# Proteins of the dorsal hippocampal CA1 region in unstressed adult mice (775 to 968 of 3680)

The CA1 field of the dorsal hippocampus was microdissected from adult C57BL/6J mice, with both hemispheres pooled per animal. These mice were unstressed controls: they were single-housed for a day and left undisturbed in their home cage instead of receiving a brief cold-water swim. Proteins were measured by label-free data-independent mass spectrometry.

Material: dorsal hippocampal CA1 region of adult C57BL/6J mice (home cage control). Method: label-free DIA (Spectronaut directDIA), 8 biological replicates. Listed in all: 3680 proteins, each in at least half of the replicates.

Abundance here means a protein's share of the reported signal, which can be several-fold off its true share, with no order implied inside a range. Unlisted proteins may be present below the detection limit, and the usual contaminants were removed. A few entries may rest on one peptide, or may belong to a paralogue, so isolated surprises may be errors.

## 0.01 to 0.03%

| gene | accession | protein name |
| --- | --- | --- |
| Acaa2 | Q8BWT1 | 3-ketoacyl-CoA thiolase, mitochondrial |
| Acsbg1 | Q99PU5 | Long-chain-fatty-acid--CoA ligase ACSBG1 |
| Actn4 | P57780 | Alpha-actinin-4 |
| Acyp1 | P56376 | Acylphosphatase-1 |
| Adh5 | P28474 | Alcohol dehydrogenase class-3 |
| Afg3l2 | Q8JZQ2 | Mitochondrial inner membrane m-AAA protease component AFG3L2 |
| Agap2 | Q3UHD9 | Arf-GAP with GTPase, ANK repeat and PH domain-containing protein 2 |
| Akap5 | D3YVF0 | A-kinase anchor protein 5 |
| Alcam | Q61490 | CD166 antigen |
| Aldh3a2 | P47740 | Aldehyde dehydrogenase family 3 member A2 |
| Aldh7a1 | Q9DBF1 | Alpha-aminoadipic semialdehyde dehydrogenase |
| Ampd2 | Q9DBT5 | AMP deaminase 2 |
| Angel2 | Q8K1C0 | Protein angel homolog 2 |
| Anxa7 | Q07076 | Annexin A7 |
| Apoo | Q9DCZ4 | MICOS complex subunit Mic26 |
| Arf5 | P84084 | ADP-ribosylation factor 5 |
| Arhgdia | Q99PT1 | Rho GDP-dissociation inhibitor 1 |
| Arl3 | Q9WUL7 | ADP-ribosylation factor-like protein 3 |
| Arl6ip5 | Q8R5J9 | PRA1 family protein 3 |
| Arpc5 | Q9CPW4 | Actin-related protein 2/3 complex subunit 5 |
| Aspa | Q8R3P0 | Aspartoacylase |
| Atl1 | Q8BH66 | Atlastin-1 |
| Atp1b3 | P97370 | Sodium/potassium-transporting ATPase subunit beta-3 |
| Bphl | Q8R164 | Serine hydrolase BPHL |
| Brk1 | Q91VR8 | Protein BRICK1 |
| C1qbp | O35658 | Complement component 1 Q subcomponent-binding protein, mitochondrial |
| C1qc | Q02105 | Complement C1q subcomponent subunit C |
| Cab39 | Q06138 | Calcium-binding protein 39 |
| Cct4 | P80315 | T-complex protein 1 subunit delta |
| Cd200 | O54901 | OX-2 membrane glycoprotein |
| Cdk5 | P49615 | Cyclin-dependent kinase 5 |
| Cend1 | Q9JKC6 | Cell cycle exit and neuronal differentiation protein 1 |
| Chchd3 | Q9CRB9 | MICOS complex subunit Mic19 |
| Clasp2 | Q8BRT1 | CLIP-associating protein 2 |
| Cnn3 | Q9DAW9 | Calponin-3 |
| Cops8 | Q8VBV7 | COP9 signalosome complex subunit 8 |
| Cpe | Q00493 | Carboxypeptidase E |
| Cryab | P23927 | Alpha-crystallin B chain |
| Cse1l | Q9ERK4 | Exportin-2 |
| Csnk2a1 | Q60737 | Casein kinase II subunit alpha |
| Csnk2b | P67871 | Casein kinase II subunit beta |
| Cst3 | P21460 | Cystatin-C |
| Ctbp1 | O88712 | C-terminal-binding protein 1 |
| Ctnna2 | Q61301 | Catenin alpha-2 |
| Ctnnb1 | Q02248 | Catenin beta-1 |
| Ctnnd2 | O35927 | Catenin delta-2 |
| Cttnbp2 | B9EJA2 | Cortactin-binding protein 2 |
| Dctn1 | O08788 | Dynactin subunit 1 |
| Decr1 | Q9CQ62 | 2,4-dienoyl-CoA reductase [(3E)-enoyl-CoA-producing], mitochondrial |
| Dhx9 | O70133 | ATP-dependent RNA helicase A |
| Dlg3 | P70175 | Disks large homolog 3 |
| Dnm3 | Q8BZ98 | Dynamin-3 |
| Dusp3 | Q9D7X3 | Dual specificity protein phosphatase 3 |
| Dynlrb1 | P62627 | Dynein light chain roadblock-type 1 |
| Eif2s1 | Q6ZWX6 | Eukaryotic translation initiation factor 2 subunit 1 |
| Elob | P62869 | Elongin-B |
| Epha4 | Q03137 | Ephrin type-A receptor 4 |
| Epn1 | Q80VP1 | Epsin-1 |
| Eps15l1 | Q60902 | Epidermal growth factor receptor substrate 15-like 1 |
| Erp29 | P57759 | Endoplasmic reticulum resident protein 29 |
| Fahd2a | Q3TC72 | Oxaloacetate tautomerase Fahd2a, mitochondrial |
| Fis1 | Q9CQ92 | Mitochondrial fission 1 protein |
| Gars1 | Q9CZD3 | Glycine--tRNA ligase |
| Gdap1 | O88741 | Ganglioside-induced differentiation-associated protein 1 |
| Gk | Q64516 | Glycerol kinase |
| Glrx | Q9QUH0 | Glutaredoxin-1 |
| Gna11 | P21278 | Guanine nucleotide-binding protein subunit alpha-11 |
| Gnai2 | P08752 | Guanine nucleotide-binding protein G(i) subunit alpha-2 |
| Gng2 | P63213 | Guanine nucleotide-binding protein G(I)/G(S)/G(O) subunit gamma-2 |
| Gpr158 | Q8C419 | Metabotropic glycine receptor |
| Gpx4 | O70325 | Phospholipid hydroperoxide glutathione peroxidase GPX4 |
| Grm2 | Q14BI2 | Metabotropic glutamate receptor 2 |
| Hadh | Q61425 | Hydroxyacyl-coenzyme A dehydrogenase, mitochondrial |
| Hadha | Q8BMS1 | Trifunctional enzyme subunit alpha, mitochondrial |
| Hars1 | Q61035 | Histidine--tRNA ligase, cytoplasmic |
| Hexb | P20060 | Beta-hexosaminidase subunit beta |
| Hgs | Q99LI8 | Hepatocyte growth factor-regulated tyrosine kinase substrate |
| Hnrnpa1 | P49312 | Heterogeneous nuclear ribonucleoprotein A1 |
| Hnrnpab | Q99020 | Heterogeneous nuclear ribonucleoprotein A/B |
| Hnrnph1 | O35737 | Heterogeneous nuclear ribonucleoprotein H |
| Hnrnpul2 | Q00PI9 | Heterogeneous nuclear ribonucleoprotein U-like protein 2 |
| Hsd17b10 | O08756 | 3-hydroxyacyl-CoA dehydrogenase type-2 |
| Khsrp | Q3U0V1 | Far upstream element-binding protein 2 |
| Kif1a | P33173 | Kinesin-like protein KIF1A |
| Lgalsl | Q8VED9 | Galectin-related protein |
| Lingo1 | Q9D1T0 | Leucine-rich repeat and immunoglobulin-like domain-containing nogo receptor-interacting protein 1 |
| Lypla2 | Q9WTL7 | Acyl-protein thioesterase 2 |
| Madd | Q80U28 | MAP kinase-activating death domain protein |
| Mapk3 | Q63844 | Mitogen-activated protein kinase 3 |
| Marcks | P26645 | Myristoylated alanine-rich C-kinase substrate |
| Mat2a | Q3THS6 | S-adenosylmethionine synthase isoform type-2 |
| Matr3 | Q8K310 | Matrin-3 |
| Me1 | P06801 | NADP-dependent malic enzyme |
| Micos13 | Q8R404 | MICOS complex subunit MIC13 |
| Mocs3 | A2BDX3 | Adenylyltransferase and sulfurtransferase MOCS3 |
| Mpc2 | Q9D023 | Mitochondrial pyruvate carrier 2 |
| Mthfd1 | Q922D8 | C-1-tetrahydrofolate synthase, cytoplasmic |
| Mthfd1l | Q3V3R1 | Monofunctional C1-tetrahydrofolate synthase, mitochondrial |
| Mtrex | Q9CZU3 | Exosome RNA helicase MTR4 |
| Myh10 | Q61879 | Myosin-10 |
| Nbea | Q9EPN1 | Neurobeachin |
| Nckipsd | Q9ESJ4 | NCK-interacting protein with SH3 domain |
| Ncl | P09405 | Nucleolin |
| Ndrg4 | Q8BTG7 | Protein NDRG4 |
| Ndufa6 | Q9CQZ5 | NADH dehydrogenase [ubiquinone] 1 alpha subcomplex subunit 6 |
| Ndufa7 | Q9Z1P6 | NADH dehydrogenase [ubiquinone] 1 alpha subcomplex subunit 7 |
| Ndufa8 | Q9DCJ5 | NADH dehydrogenase [ubiquinone] 1 alpha subcomplex subunit 8 |
| Ndufs4 | Q9CXZ1 | NADH dehydrogenase [ubiquinone] iron-sulfur protein 4, mitochondrial |
| Npm1 | Q61937 | Nucleophosmin |
| Nt5c | Q9JM14 | 5'(3')-deoxyribonucleotidase, cytosolic type |
| Nt5dc3 | Q3UHB1 | 5'-nucleotidase domain-containing protein 3 |
| Pacs1 | Q8K212 | Phosphofurin acidic cluster sorting protein 1 |
| Pakap | O54931 | PALM2-AKAP2 fusion protein |
| Papss1 | Q60967 | Bifunctional 3'-phosphoadenosine 5'-phosphosulfate synthase 1 |
| Pck2 | Q8BH04 | Phosphoenolpyruvate carboxykinase [GTP], mitochondrial |
| Pclo | Q9QYX7 | Protein piccolo |
| Pdcd6 | P12815 | Programmed cell death protein 6 |
| Pea15 | Q62048 | Astrocytic phosphoprotein PEA-15 |
| Pgd | Q9DCD0 | 6-phosphogluconate dehydrogenase, decarboxylating |
| Phactr1 | Q2M3X8 | Phosphatase and actin regulator 1 |
| Phyhipl | Q8BGT8 | Phytanoyl-CoA hydroxylase-interacting protein-like |
| Pip4k2b | Q80XI4 | Phosphatidylinositol 5-phosphate 4-kinase type-2 beta |
| Pip5k1c | O70161 | Phosphatidylinositol 4-phosphate 5-kinase type-1 gamma |
| Ppfia3 | P60469 | Liprin-alpha-3 |
| Ppp2r5c | Q60996 | Serine/threonine-protein phosphatase 2A 56 kDa regulatory subunit gamma isoform |
| Ppp5c | Q60676 | Serine/threonine-protein phosphatase 5 |
| Prep | Q9QUR6 | Prolyl endopeptidase |
| Prkcd | P28867 | Protein kinase C delta type |
| Prps1 | Q9D7G0 | Ribose-phosphate pyrophosphokinase 1 |
| Psmb5 | O55234 | Proteasome subunit beta type-5 |
| Psmc1 | P62192 | 26S proteasome regulatory subunit 4 |
| Psmc3 | O88685 | 26S proteasome regulatory subunit 6A |
| Psmc4 | P54775 | 26S proteasome regulatory subunit 6B |
| Psph | Q99LS3 | Phosphoserine phosphatase |
| Ptk2b | Q9QVP9 | Protein-tyrosine kinase 2-beta |
| Ptpn11 | P35235 | Tyrosine-protein phosphatase non-receptor type 11 |
| Ptprd | Q64487 | Receptor-type tyrosine-protein phosphatase delta |
| Rab10 | P61027 | Ras-related protein Rab-10 |
| Rab2a | P53994 | Ras-related protein Rab-2A |
| Rab5a | Q9CQD1 | Ras-related protein Rab-5A |
| Rab6b | P61294 | Ras-related protein Rab-6B |
| Ranbp1 | P34022 | Ran-specific GTPase-activating protein |
| Rap1a | P62835 | Ras-related protein Rap-1A |
| Rasal1 | Q9Z268 | RasGAP-activating-like protein 1 |
| Rbm14 | Q8C2Q3 | RNA-binding protein 14 |
| Rhot1 | Q8BG51 | Mitochondrial Rho GTPase 1 |
| Rnh1 | Q91VI7 | Ribonuclease inhibitor |
| Rock2 | P70336 | Rho-associated protein kinase 2 |
| Rpl10a | P53026 | Large ribosomal subunit protein uL1 |
| Rpl13a | P19253 | Large ribosomal subunit protein uL13 |
| Rpl17 | Q9CPR4 | Large ribosomal subunit protein uL22 |
| Rpl18a | P62717 | Large ribosomal subunit protein eL20 |
| Rpl23 | P62830 | Large ribosomal subunit protein uL14 |
| Rpl24 | Q8BP67 | Large ribosomal subunit protein eL24 |
| Rpl30 | P62889 | Large ribosomal subunit protein eL30 |
| Rpl35 | Q6ZWV7 | Large ribosomal subunit protein uL29 |
| Rpl4 | Q9D8E6 | Large ribosomal subunit protein uL4 |
| Rpl5 | P47962 | Large ribosomal subunit protein uL18 |
| Rpl8 | P62918 | Large ribosomal subunit protein uL2 |
| Rps5 | P97461 | Small ribosomal subunit protein uS7 |
| Sacm1l | Q9EP69 | Phosphatidylinositol-3-phosphatase SAC1 |
| Sacs | Q9JLC8 | Sacsin |
| Sbf1 | Q6ZPE2 | Myotubularin-related protein 5 |
| Septin11 | Q8C1B7 | Septin-11 |
| Septin2 | P42208 | Septin-2 |
| Septin9 | Q80UG5 | Septin-9 |
| Set | Q9EQU5 | Protein SET |
| Sfpq | Q8VIJ6 | Splicing factor, proline- and glutamine-rich |
| Shank1 | D3YZU1 | SH3 and multiple ankyrin repeat domains protein 1 |
| Shank3 | Q4ACU6 | SH3 and multiple ankyrin repeat domains protein 3 |
| Sik3 | Q6P4S6 | Serine/threonine-protein kinase SIK3 |
| Slc25a13 | Q9QXX4 | Electrogenic aspartate/glutamate antiporter SLC25A13, mitochondrial |
| Snta1 | Q61234 | Alpha-1-syntrophin |
| Sri | Q6P069 | Sorcin |
| Srm | Q64674 | Spermidine synthase |
| Srsf3 | P84104 | Serine/arginine-rich splicing factor 3 |
| Sugt1 | Q9CX34 | Protein SGT1 homolog |
| Synpr | Q8BGN8 | Synaptoporin |
| Syt12 | Q920N7 | Synaptotagmin-12 |
| Timm13 | P62075 | Mitochondrial import inner membrane translocase subunit Tim13 |
| Tmem65 | Q4VAE3 | Transmembrane protein 65 |
| Tollip | Q9QZ06 | Toll-interacting protein |
| Tpp2 | Q64514 | Tripeptidyl-peptidase 2 |
| Trappc3 | O55013 | Trafficking protein particle complex subunit 3 |
| Ttyh1 | Q9D3A9 | Protein tweety homolog 1 |
| Txlna | Q6PAM1 | Alpha-taxilin |
| Ube2k | P61087 | Ubiquitin-conjugating enzyme E2 K |
| Vapa | Q9WV55 | Vesicle-associated membrane protein-associated protein A |
| Vapb | Q9QY76 | Vesicle-associated membrane protein-associated protein B |
| Vps26b | Q8C0E2 | Vacuolar protein sorting-associated protein 26B |
| Vps29 | Q9QZ88 | Vacuolar protein sorting-associated protein 29 |
| Wars1 | P32921 | Tryptophan--tRNA ligase, cytoplasmic |
| Wdr37 | Q8CBE3 | WD repeat-containing protein 37 |
| Znf638 | Q61464 | Zinc finger protein 638 |